**Mus musculus Myl6 – Myosin light polypeptide 6 (entries 1 to 213 of 639)**

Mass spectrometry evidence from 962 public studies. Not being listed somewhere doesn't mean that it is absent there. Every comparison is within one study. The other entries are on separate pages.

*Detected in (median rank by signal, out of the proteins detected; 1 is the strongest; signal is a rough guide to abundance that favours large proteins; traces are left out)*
- stomach — rank 13 of 7700 (3 studies, 10 to 14)
- cecal submucosal edema — rank 7 of 2100 (1 study)
- large intestine — rank 14 of 7300 (1 study)
- liver-recruited macrophages — rank 12 of 4600 (1 study)
- jejunum — rank 16 of 4500 (4 studies, 5 to 210)
- aorta — rank 15 of 3600 (5 studies, 9 to 33)
- mesangial cells — rank 22 of 3500 (1 study)
- splenic red pulp macrophages — rank 30 of 6400 (1 study)
- glomeruli — rank 38 of 9700 (1 study)
- cecum — rank 26 of 4200 (1 study)
- cerebral microvessels — rank 21 of 2300 (1 study)
- alveolar macrophages — rank 28 of 4000 (1 study)
- intestinal smooth muscle — rank 14 of 960 (1 study)
- prostate — rank 27 of 3100 (2 studies, 26 to 28)
- cardiac outflow tract — rank 39 of 6200 (1 study)
- small cell lung cancer cells — rank 38 of 5700 (1 study)
- small mesenteric artery — rank 18 of 1100 (1 study)
- ileum (Mus musculus with Schistosoma mansoni) — rank 18 of 1100 (1 study)
- bone marrow inflammatory monocytes — rank 46 of 6700 (1 study)
- calvarial osteoblasts — rank 41 of 4800 (1 study)
- mast cells — rank 48 of 6600 (1 study)
- iKras PDAC cells — rank 43 of 5100 (1 study)
- C2C12 cells — rank 45 of 4900 (3 studies, 14 to 340)
- middle cerebral artery — rank 22 of 1100 (1 study)
- macrophages — rank 51 of 5500 (2 studies, 39 to 63)
- intestinal epithelial cells — rank 59 of 7300 (1 study)
- small intestine — rank 50 of 5200 (3 studies, 25 to 360)
- superior mesenteric artery — rank 35 of 2400 (1 study)
- pelvis — rank 60 of 6100 (1 study)
- colon — rank 45 of 3400 (11 studies, middle half 28 to 71)
- renal proximal tubule cells — rank 35 of 2000 (1 study)
- podocytes — rank 58 of 5500 (2 studies, 48 to 67)
- spleen — rank 61 of 6100 (13 studies, middle half 51 to 83)
- forearm bone — rank 63 of 6400 (1 study)
- lung adenocarcinoma cells — rank 60 of 5500 (1 study)
- pancreatic cancer organoids — rank 58 of 5100 (1 study)
- Hoxb8-derived macrophages — rank 59 of 5100 (2 studies, 41 to 77)
- circle of Willis — rank 54 of 4000 (1 study)
- lung — rank 61 of 5000 (21 studies, middle half 39 to 200)
- aortic arch — rank 37 of 1700 (3 studies, 16 to 83)
- gonadal white adipocytes — rank 79 of 7600 (1 study)
- intestinal crypts — rank 56 of 3800 (2 studies, 39 to 72)
- peritoneal macrophages — rank 76 of 6800 (1 study)
- monocytic MDSCs — rank 40 of 1900 (1 study)
- ileum — rank 39 of 1600 (3 studies, 18 to 210)
- pericytes — rank 71 of 5000 (1 study)
- fetal liver HSPCs — rank 62 of 3800 (1 study)
- AML12 cells — rank 65 of 3900 (2 studies, 34 to 96)
- Hoxb8-derived neutrophils — rank 66 of 3900 (1 study)
- thymus — rank 94 of 7800 (3 studies, 80 to 120)
- NCU10K cells — rank 64 of 3600 (1 study)
- C2C12 myotubes — rank 65 of 3700 (4 studies, 31 to 160)
- kidney glomerulus — rank 100 of 8800 (1 study)
- spleen T cells — rank 63 of 3300 (1 study)
- calvaria — rank 74 of 4600 (1 study)
- ovary — rank 92 of 6900 (2 studies, 72 to 110)
- pancreatic cancer cells — rank 98 of 7100 (1 study)
- bone marrow-derived macrophages (Mus musculus with Mycobacterium avium) — rank 54 of 2100 (1 study)
- femur — rank 72 of 3700 (2 studies, 53 to 90)
- spinal cord macrophages — rank 110 of 8400 (1 study)
- natural killer cells — rank 84 of 4600 (1 study)
- reprogrammed hepatocytes — rank 78 of 3800 (1 study)
- lung fibroblasts — rank 110 of 7100 (1 study)
- peritoneal mast cells — rank 90 of 4700 (1 study)
- liver sinusoidal endothelial cells — rank 110 of 6500 (1 study)
- fibroblasts — rank 110 of 6400 (2 studies, 89 to 120)
- glomerulus — rank 87 of 4200 (5 studies, 9 to 130)
- γδT17 cells — rank 110 of 6100 (1 study)
- gonadal adipose tissue — rank 110 of 6400 (1 study)
- bone marrow-derived dendritic cells — rank 74 of 2900 (2 studies, 50 to 97)
- marginal zone B cells — rank 100 of 4900 (1 study)
- MutuDC cells — rank 120 of 6400 (1 study)
- embryonic fibroblasts — rank 100 of 4800 (26 studies, middle half 35 to 220)
- bone marrow neutrophils — rank 89 of 3700 (4 studies, 46 to 170)
- splenic marginal zone B cells — rank 100 of 4900 (1 study)
- preosteoclasts — rank 110 of 5600 (1 study)
- bone marrow monocytes — rank 94 of 4100 (1 study)
- IMG microglial cells — rank 130 of 7700 (2 studies, 77 to 180)
- RIL-175 cells — rank 65 of 1900 (1 study)
- GT1-7 cells — rank 91 of 3700 (1 study)
- bEnd.3 cells — rank 110 of 5300 (2 studies, 39 to 190)
- pulmonary artery smooth muscle cells — rank 76 of 2200 (1 study)
- intestinal dendritic cells — rank 39 of 580 (1 study)
- bone marrow-derived dendritic cells (Mus musculus with Murine coronavirus) — rank 82 of 2600 (1 study)
- kidney abscess (Mus musculus with Staphylococcus aureus) — rank 75 of 2100 (1 study)
- hepatoma cells — rank 150 of 8600 (1 study)
- glomerular endothelial cells — rank 100 of 4000 (1 study)
- immortalized bone marrow-derived macrophages — rank 110 of 4400 (5 studies, 96 to 490)
- oocytes and preimplantation embryos — rank 85 of 2600 (1 study)
- intestine — rank 130 of 6000 (4 studies, 6 to 280)
- MPC3 cells — rank 85 of 2500 (1 study)
- NIH-3T3 cells — rank 110 of 4100 (10 studies, middle half 85 to 210)
- skin — rank 88 of 2600 (4 studies, 69 to 230)
- carotid artery — rank 30 of 300 (1 study)
- blood basophils — rank 110 of 3700 (1 study)
- lung endothelial cells — rank 53 of 900 (1 study)
- full-grown oocytes — rank 100 of 3200 (2 studies, 78 to 120)
- brain endothelial cells — rank 99 of 3100 (7 studies, 41 to 190)
- activated splenocytes — rank 130 of 5000 (1 study)
- skeletal muscle endothelial cells — rank 52 of 810 (1 study)
- CD8+ T cells — rank 150 of 6500 (15 studies, middle half 140 to 280)
- lung neutrophils — rank 120 of 4000 (2 studies, 110 to 140)
- distal colon — rank 150 of 6000 (1 study)
- preMegE bone marrow progenitors — rank 130 of 4200 (1 study)
- CD4+ T cells — rank 150 of 6100 (9 studies, middle half 110 to 170)
- seminal vesicle — rank 47 of 560 (1 study)
- bone marrow-derived macrophages — rank 120 of 3600 (13 studies, middle half 68 to 280)
- cortical astrocytes — rank 160 of 6500 (1 study)
- skin fibroblasts — rank 150 of 5400 (1 study)
- splenic CD4+ T cells — rank 84 of 1700 (1 study)
- aortic root — rank 100 of 2400 (1 study)
- peritoneal exudate cells — rank 140 of 4700 (1 study)
- colon epithelium (Mus musculus with Citrobacter rodentium) — rank 160 of 6300 (1 study)
- colonic mucus — rank 81 of 1500 (1 study)
- mIMCD-3 cells — rank 150 of 5100 (2 studies, 120 to 170)
- abscess interface (Mus musculus with Staphylococcus aureus) — rank 100 of 2200 (1 study)
- activated T cells — rank 100 of 2300 (1 study)
- heart endothelial cells — rank 63 of 820 (1 study)
- bone marrow — rank 110 of 2600 (5 studies, 50 to 210)
- thoracic aorta — rank 150 of 4400 (2 studies, 70 to 230)
- cochlea — rank 81 of 1300 (1 study)
- mini-oocytes — rank 180 of 6000 (1 study)
- subcutaneous white adipose tissue — rank 180 of 6100 (3 studies, 97 to 260)
- mammary tumor cells — rank 120 of 2800 (2 studies, 66 to 180)
- intestinal villus — rank 76 of 1000 (1 study)
- hematopoietic progenitor cells — rank 190 of 6600 (1 study)
- anterior presomitic mesoderm — rank 210 of 7500 (1 study)
- posterior presomitic mesoderm — rank 210 of 7400 (1 study)
- Hepa 1-6 cells — rank 190 of 6100 (2 studies, 150 to 240)
- AML cells — rank 190 of 5600 (1 study)
- osteoclasts — rank 150 of 3400 (1 study)
- Pfa1 cells — rank 160 of 4100 (1 study)
- cytotoxic T cells — rank 210 of 6600 (5 studies, 100 to 500)
- somites — rank 230 of 7500 (1 study)
- primary myoblasts — rank 190 of 5000 (2 studies, 44 to 330)
- hippocampal neurons — rank 240 of 8000 (1 study)
- Paneth cells — rank 180 of 4600 (1 study)
- intestinal organoids — rank 180 of 4600 (3 studies, 120 to 260)
- kidney medullary cells — rank 180 of 4200 (1 study)
- RAW264.7 cells (Mus musculus with Streptococcus suis) — rank 150 of 2800 (1 study)
- RAW264.7 cells — rank 170 of 3800 (6 studies, 76 to 720)
- T-cell blasts — rank 180 of 4100 (1 study)
- Paneth cells (Mus musculus with Salmonella enterica) — rank 190 of 4600 (1 study)
- alveolar type 2 cells — rank 180 of 3700 (1 study)
- neuroblastoma tumor — rank 260 of 8200 (2 studies, 210 to 320)
- sciatic nerve — rank 200 of 4500 (5 studies, 150 to 1900)
- preCFU-E bone marrow progenitors — rank 200 of 4400 (1 study)
- kidney cortex — rank 120 of 1800 (1 study)
- proximal colon — rank 230 of 5900 (1 study)
- blood progenitor cells — rank 270 of 8300 (1 study)
- pancreatic epithelial cells — rank 220 of 5400 (1 study)
- blastocyst — rank 190 of 4200 (5 studies, 34 to 290)
- sublingual gland — rank 190 of 3900 (1 study)
- colon absorptive progenitor cells — rank 120 of 1600 (1 study)
- Neuro-2a cells — rank 220 of 5200 (4 studies, 110 to 690)
- colon enterocytes — rank 120 of 1500 (1 study)
- adipose tissue — rank 260 of 6500 (1 study)
- colon crypt stem cells — rank 130 of 1600 (1 study)
- induced regulatory T cells — rank 200 of 3800 (1 study)
- myeloid-derived suppressor cells — rank 61 of 340 (1 study)
- Renca cells — rank 100 of 920 (1 study)
- colon secretory progenitor cells — rank 110 of 1100 (1 study)
- cardiac endothelial cells — rank 150 of 2100 (1 study)
- Ba/F3 cells — rank 240 of 4900 (3 studies, 170 to 240)
- Hoxb8-FL cells — rank 170 of 2600 (1 study)
- muscle satellite cells — rank 180 of 2700 (1 study)
- colon epithelial cells — rank 240 of 4700 (5 studies, 94 to 620)
- intestinal crypt (Paneth cell-enriched) — rank 110 of 1000 (1 study)
- LM3 cells — rank 260 of 5800 (1 study)
- 3T3-L1 adipocytes — rank 190 of 3000 (1 study)
- bone marrow stromal cells — rank 99 of 800 (1 study)
- Hoxb8 progenitor cells — rank 240 of 4800 (1 study)
- muscle stem cells — rank 280 of 5900 (2 studies, 200 to 360)
- cortico-hippocampal neurons — rank 220 of 3800 (1 study)
- cornea — rank 110 of 880 (1 study)
- C2C12 myoblasts — rank 160 of 1700 (1 study)
- neocortex — rank 270 of 5100 (1 study)
- epididymal white adipose tissue — rank 270 of 4800 (5 studies, 97 to 300)
- cortical GFP-negative cells — rank 250 of 3900 (2 studies, 240 to 250)
- pluripotent stem cells — rank 330 of 7000 (1 study)
- embryonic cerebral cortex — rank 310 of 6200 (2 studies, 120 to 500)
- BMA3.1A7 cells — rank 300 of 5500 (1 study)
- hematopoietic stem cells — rank 160 of 1500 (3 studies, 93 to 320)
- activated B cells — rank 360 of 7800 (2 studies, 130 to 590)
- LSK hematopoietic stem and progenitor cells — rank 160 of 1500 (1 study)
- pancreatic beta cells — rank 210 of 2700 (2 studies, 140 to 290)
- MII oocytes — rank 250 of 3800 (4 studies, 180 to 1600)
- back skin — rank 250 of 3600 (1 study)
- cornea (Mus musculus with Homo sapiens) — rank 120 of 830 (1 study)
- colon tuft cells — rank 120 of 830 (1 study)
- astrocytes — rank 340 of 6800 (2 studies, 200 to 490)
- retinal progenitor cells — rank 290 of 4700 (1 study)
- T cells — rank 300 of 5100 (4 studies, 190 to 440)
- bone marrow myeloid cells — rank 73 of 300 (1 study)
- MC3T3 cells — rank 93 of 480 (1 study)
- BV-2 cells — rank 330 of 6000 (5 studies, 180 to 550)
- humerus — rank 68 of 240 (1 study)
- bone marrow pro/pre-B cells — rank 280 of 4200 (1 study)
- forepaw — rank 260 of 3500 (1 study)
- colon (Mus musculus with Citrobacter rodentium) — rank 300 of 4700 (1 study)
- head — rank 340 of 5800 (1 study)
- saliva — rank 240 of 2700 (1 study)
- microglia — rank 340 of 5600 (10 studies, middle half 110 to 530)
- neural progenitor cells — rank 220 of 2400 (3 studies)
- MEF cells — rank 330 of 5100 (1 study)
- 1-cell embryo — rank 210 of 2000 (2 studies)
- bronchoalveolar lavage fluid — rank 160 of 1100 (3 studies, 160 to 400)
- pancreatic islets — rank 360 of 5500 (7 studies, 110 to 500)
- cortical cultures — rank 250 of 2700 (2 studies, 210 to 300)
- embryo — rank 360 of 5400 (2 studies, 260 to 460)
- metaphase II oocytes — rank 200 of 1600 (1 study)
- olfactory bulb — rank 300 of 3600 (3 studies, 270 to 420)
- lymph node fibroblastic reticular cells — rank 260 of 2800 (1 study)